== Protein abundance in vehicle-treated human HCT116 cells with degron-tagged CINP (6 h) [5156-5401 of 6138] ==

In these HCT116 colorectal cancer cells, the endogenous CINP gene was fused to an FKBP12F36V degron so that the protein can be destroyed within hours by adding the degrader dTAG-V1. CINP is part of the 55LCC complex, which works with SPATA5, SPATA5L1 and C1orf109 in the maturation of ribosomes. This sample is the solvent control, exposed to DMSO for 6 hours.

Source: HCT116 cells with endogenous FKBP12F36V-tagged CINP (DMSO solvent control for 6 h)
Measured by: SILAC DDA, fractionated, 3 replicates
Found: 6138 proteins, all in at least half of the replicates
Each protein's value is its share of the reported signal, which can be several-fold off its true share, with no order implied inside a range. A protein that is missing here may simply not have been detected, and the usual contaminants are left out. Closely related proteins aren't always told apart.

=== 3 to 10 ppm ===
Gene name,Name
ABHD16A,Phosphatidylserine lipase ABHD16A
ACSM3,"Acyl-coenzyme A synthetase ACSM3, mitochondrial"
ACTR6,Actin-related protein 6
ADARB2,Double-stranded RNA-specific editase B2
AEBP2,Zinc finger protein AEBP2
AFAP1,Actin filament-associated protein 1
AGPAT4,1-acyl-sn-glycerol-3-phosphate acyltransferase delta
AGTPBP1,Cytosolic carboxypeptidase 1
AHCYL2,Adenosylhomocysteinase 3
ALG11,"GDP-Man:Man(3)GlcNAc(2)-PP-Dol alpha-1,2-mannosyltransferase"
ALG9,"Alpha-1,2-mannosyltransferase ALG9"
AMN1,Protein AMN1 homolog
ANTXR1,Anthrax toxin receptor 1
ARHGAP26,Rho GTPase-activating protein 26
ARPIN,Arpin
ASDURF,ASNSD1 upstream open reading frame protein
ATAT1,Alpha-tubulin N-acetyltransferase 1
ATM,Serine-protein kinase ATM
ATP6V0A2,V-type proton ATPase 116 kDa subunit a 2
BANP,Protein BANP
BCKDHB,"2-oxoisovalerate dehydrogenase subunit beta, mitochondrial"
BIRC2,Baculoviral IAP repeat-containing protein 2
BLOC1S4,Biogenesis of lysosome-related organelles complex 1 subunit 4
BLOC1S5,Biogenesis of lysosome-related organelles complex 1 subunit 5
BMP4,Bone morphogenetic protein 4
BNIP3L,BCL2/adenovirus E1B 19 kDa protein-interacting protein 3-like
BOD1,Biorientation of chromosomes in cell division protein 1
C18orf21,UPF0711 protein C18orf21
C2orf76,UPF0538 protein C2orf76
C6orf132,Uncharacterized protein C6orf132
CASTOR2,Cytosolic arginine sensor for mTORC1 subunit 2
CBX6,Chromobox protein homolog 6
CCDC97,Coiled-coil domain-containing protein 97
CDC7,Cell division cycle 7-related protein kinase
CDCA3,Cell division cycle-associated protein 3
CDK17,Cyclin-dependent kinase 17
CDK5RAP2,CDK5 regulatory subunit-associated protein 2
CDK8,Cyclin-dependent kinase 8
CEP43,Centrosomal protein 43
CEP78,Centrosomal protein of 78 kDa
CEP97,Centrosomal protein of 97 kDa
CERS4,Ceramide synthase 4
CIAO2A,Cytosolic iron-sulfur assembly component 2A
CLGN,Calmegin
CLK1,Dual specificity protein kinase CLK1
CLK2,Dual specificity protein kinase CLK2
CMTM4,CKLF-like MARVEL transmembrane domain-containing protein 4
CNNM4,Metal transporter CNNM4
CNOT4,CCR4-NOT transcription complex subunit 4
CSNK1E,Casein kinase I isoform epsilon
CST6,Cystatin-M
CWC25,Pre-mRNA-splicing factor CWC25 homolog
CYP20A1,Cytochrome P450 20A1
DCUN1D3,DCN1-like protein 3
DIPK2A,Divergent protein kinase domain 2A
DMXL1,DmX-like protein 1
DVL3,Segment polarity protein dishevelled homolog DVL-3
E2F3,Transcription factor E2F3
ECHDC3,"Enoyl-CoA hydratase domain-containing protein 3, mitochondrial"
EEF1AKMT4/EEF1AKMT4-ECE2,EEF1A lysine methyltransferase 4
ELF3,ETS-related transcription factor Elf-3
ELP6,Elongator complex protein 6
EML1,Echinoderm microtubule-associated protein-like 1
EOGT,EGF domain-specific O-linked N-acetylglucosamine transferase
EPHB2,Ephrin type-B receptor 2
ERCC4,DNA repair endonuclease XPF
FADS1,Acyl-CoA (8-3)-desaturase
FAM110C,Protein FAM110C
FARS2,"Phenylalanine--tRNA ligase, mitochondrial"
FBXL15,F-box/LRR-repeat protein 15
FCSK,L-fucose kinase
FKBP14,Peptidyl-prolyl cis-trans isomerase FKBP14
GALNS,N-acetylgalactosamine-6-sulfatase
GALNT2,Polypeptide N-acetylgalactosaminyltransferase 2
GAS6,Growth arrest-specific protein 6
GDAP2,Ganglioside-induced differentiation-associated protein 2
GDE1,Glycerophosphodiester phosphodiesterase 1
GNPDA2,Glucosamine-6-phosphate deaminase 2
GPAT2,"Glycerol-3-phosphate acyltransferase 2, mitochondrial"
GRTP1,Growth hormone-regulated TBC protein 1
GTF2H3,General transcription factor IIH subunit 3
GTSE1,G2 and S phase-expressed protein 1
HAUS1,HAUS augmin-like complex subunit 1
HERC5,E3 ISG15--protein ligase HERC5
HERPUD2,Homocysteine-responsive endoplasmic reticulum-resident ubiquitin-like domain member 2 protein
HINT3,Adenosine 5'-monophosphoramidase HINT3
HLA-G,"HLA class I histocompatibility antigen, alpha chain G"
HSPG2,Basement membrane-specific heparan sulfate proteoglycan core protein
INO80,Chromatin-remodeling ATPase INO80
ITM2C,Integral membrane protein 2C
ITPR1,"Inositol 1,4,5-trisphosphate-gated calcium channel ITPR1"
ITPRIP,"Inositol 1,4,5-trisphosphate receptor-interacting protein"
JCAD,Junctional cadherin 5-associated protein
KAT2A,Histone acetyltransferase KAT2A
KCTD12,BTB/POZ domain-containing protein KCTD12
KDM4A,Lysine-specific demethylase 4A
KDM4B,Lysine-specific demethylase 4B
KIAA0319L,Dyslexia-associated protein KIAA0319-like protein
KIAA0930,Uncharacterized protein KIAA0930
KIF18A,Kinesin-like protein KIF18A
KIRREL1,Kin of IRRE-like protein 1
KLHL7,Kelch-like protein 7
LAMTOR2,Ragulator complex protein LAMTOR2
MACO1,Macoilin
MAGEA3,Melanoma-associated antigen 3
MAOA,Amine oxidase [flavin-containing] A
MAP4K2,Mitogen-activated protein kinase kinase kinase kinase 2
MAPKAPK2,MAP kinase-activated protein kinase 2
MAPRE3,Microtubule-associated protein RP/EB family member 3
MED30,Mediator of RNA polymerase II transcription subunit 30
MED9,Mediator of RNA polymerase II transcription subunit 9
MELK,Maternal embryonic leucine zipper kinase
MFGE8,Lactadherin
MINDY3,Ubiquitin carboxyl-terminal hydrolase MINDY-3
MLPH,Melanophilin
MMGT1,ER membrane protein complex subunit 5
MRGBP,MRG/MORF4L-binding protein
MRS2,"Magnesium transporter MRS2 homolog, mitochondrial"
MSMO1,Methylsterol monooxygenase 1
MTMR6,"Phosphatidylinositol-3,5-bisphosphate 3-phosphatase MTMR6"
MYORG,Myogenesis-regulating glycosidase
NAGS,"N-acetylglutamate synthase, mitochondrial"
NBPF10/NBPF8/NBPF20/…,NBPF family member NBPF10
NCK2,Cytoplasmic protein NCK2
NDRG2,Protein NDRG2
NDUFC1,"NADH dehydrogenase [ubiquinone] 1 subunit C1, mitochondrial"
NF2,Merlin
NFATC1,"Nuclear factor of activated T-cells, cytoplasmic 1"
NFKBIB,NF-kappa-B inhibitor beta
NFKBIL1,NF-kappa-B inhibitor-like protein 1
NFYB,Nuclear transcription factor Y subunit beta
NOCT,Nocturnin
NOL12,Nucleolar protein 12
NOS1AP,Carboxyl-terminal PDZ ligand of neuronal nitric oxide synthase protein
NOVA2,RNA-binding protein Nova-2
NPAT,Protein NPAT
NR2F6,Nuclear receptor subfamily 2 group F member 6
OMA1,"Metalloendopeptidase OMA1, mitochondrial"
ORC6,Origin recognition complex subunit 6
OSBP2,Oxysterol-binding protein 2
OSBPL10,Oxysterol-binding protein-related protein 10
OTUD7B,OTU domain-containing protein 7B
PACS2,Phosphofurin acidic cluster sorting protein 2
PARP2,Poly [ADP-ribose] polymerase 2
PARVB,Beta-parvin
PATZ1,"POZ-, AT hook-, and zinc finger-containing protein 1"
PGGHG,Protein-glucosylgalactosylhydroxylysine glucosidase
PHC1,Polyhomeotic-like protein 1
PHF2,Lysine-specific demethylase PHF2
PIP4K2B,Phosphatidylinositol 5-phosphate 4-kinase type-2 beta
PKN3,Serine/threonine-protein kinase N3
PLP2,Proteolipid protein 2
POGLUT3,Protein O-glucosyltransferase 3
PPFIA3,Liprin-alpha-3
PPP1R35,Protein phosphatase 1 regulatory subunit 35
PRR36,Proline-rich protein 36
PTPRE,Receptor-type tyrosine-protein phosphatase epsilon
RABIF,Guanine nucleotide exchange factor MSS4
RAPGEF6,Rap guanine nucleotide exchange factor 6
RARS2,"Probable arginine--tRNA ligase, mitochondrial"
RASA3,Ras GTPase-activating protein 3
RBAK,RB-associated KRAB zinc finger protein
RBM15B,Putative RNA-binding protein 15B
RBM18,Probable RNA-binding protein 18
RBPJ,Recombining binding protein suppressor of hairless
RBPMS,RNA-binding protein with multiple splicing
RCE1,CAAX prenyl protease 2
RCHY1,RING finger and CHY zinc finger domain-containing protein 1
RHOBTB3,Rho-related BTB domain-containing protein 3
RIMOC1,RAB7A-interacting MON1-CCZ1 complex subunit 1
RMC1,Regulator of MON1-CCZ1 complex
RNF14,E3 ubiquitin-protein ligase RNF14
RNF31,E3 ubiquitin-protein ligase RNF31
RNF7,RING-box protein 2
RSAD1,"Radical S-adenosyl methionine domain-containing protein 1, mitochondrial"
RTN2,Reticulon-2
RUSF1,RUS family member 1
SAMD4B,Protein Smaug homolog 2
SCAI,Protein SCAI
SCAMP4,Secretory carrier-associated membrane protein 4
SCFD2,Sec1 family domain-containing protein 2
SCYL3,Protein-associating with the carboxyl-terminal domain of ezrin
SDHAF2,"Succinate dehydrogenase assembly factor 2, mitochondrial"
SDHAF3,"Succinate dehydrogenase assembly factor 3, mitochondrial"
SEC24D,Protein transport protein Sec24D
SELENOT,Thioredoxin reductase-like selenoprotein T
SEPTIN5,Septin-5
SERPINE2,Glia-derived nexin
SH3BGRL2,SH3 domain-binding glutamic acid-rich-like protein 2
SH3RF1,E3 ubiquitin-protein ligase SH3RF1
SHB,SH2 domain-containing adapter protein B
SIK3,Serine/threonine-protein kinase SIK3
SINHCAF,SIN3-HDAC complex-associated factor
SKA3,Spindle and kinetochore-associated protein 3
SKI,Ski oncogene
SLC25A15,Mitochondrial ornithine transporter 1
SLC25A29,Mitochondrial basic amino acids transporter
SLC39A11,Zinc transporter ZIP11
SLC5A6,Sodium-dependent multivitamin transporter
SLCO4A1,Solute carrier organic anion transporter family member 4A1
SMG7,Nonsense-mediated mRNA decay factor SMG7
SPAG5,Sperm-associated antigen 5
SPRYD4,SPRY domain-containing protein 4
SSH1,Protein phosphatase Slingshot homolog 1
STK32C,Serine/threonine-protein kinase 32C
SUMF1,Formylglycine-generating enzyme
TAB3,TGF-beta-activated kinase 1 and MAP3K7-binding protein 3
TGOLN2,Trans-Golgi network integral membrane protein 2
TGS1,Trimethylguanosine synthase
TM7SF2,Delta(14)-sterol reductase TM7SF2
TMEM223,Transmembrane protein 223
TMEM9,Proton-transporting V-type ATPase complex assembly regulator TMEM9
TNFRSF10D,Tumor necrosis factor receptor superfamily member 10D
TNFRSF6B,Tumor necrosis factor receptor superfamily member 6B
TPRN,Taperin
TRAPPC2L,Trafficking protein particle complex subunit 2-like protein
TRERF1,Transcriptional-regulating factor 1
TRIM11,E3 ubiquitin-protein ligase TRIM11
TUBB1,Tubulin beta-1 chain
TUBGCP4,Gamma-tubulin complex component 4
UBE2B,Ubiquitin-conjugating enzyme E2 B
UBP1,Upstream-binding protein 1
UQCC6,Ubiquinol-cytochrome c reductase complex assembly factor 6
USP22,Ubiquitin carboxyl-terminal hydrolase 22
USP28,Ubiquitin carboxyl-terminal hydrolase 28
USP32,Ubiquitin carboxyl-terminal hydrolase 32
USP54,Ubiquitin carboxyl-terminal hydrolase 54
USP6NL,USP6 N-terminal-like protein
VHL,von Hippel-Lindau disease tumor suppressor
VPS13B,Intermembrane lipid transfer protein VPS13B
VPS39,Vam6/Vps39-like protein
VPS50,Syndetin
WDR83,WD repeat domain-containing protein 83
XPR1,Solute carrier family 53 member 1
YEATS2,YEATS domain-containing protein 2
YIPF4,Protein YIPF4
YPEL5,Protein yippee-like 5
ZBTB20,Zinc finger and BTB domain-containing protein 20
ZBTB40,Zinc finger and BTB domain-containing protein 40
ZDHHC8,Palmitoyltransferase ZDHHC8
ZFYVE26,Zinc finger FYVE domain-containing protein 26
ZHX2,Zinc fingers and homeoboxes protein 2
ZKSCAN8,Zinc finger protein with KRAB and SCAN domains 8
ZMIZ1,Zinc finger MIZ domain-containing protein 1
ZNF579,Zinc finger protein 579
ZNHIT6,Box C/D snoRNA protein 1